yjcF – Uncharacterized N-acetyltransferase YjcF in Bacillus subtilis [O31628]

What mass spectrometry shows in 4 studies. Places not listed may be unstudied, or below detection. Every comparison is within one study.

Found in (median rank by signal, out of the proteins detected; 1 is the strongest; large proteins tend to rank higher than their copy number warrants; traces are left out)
* spores and germinating cells; no. 660 of 1500 (1 study)
* cultured cells; no. 1000 of 1800 (2 studies, 920 to 1200)
* pellicle biofilm; no. 1400 of 2500 (1 study)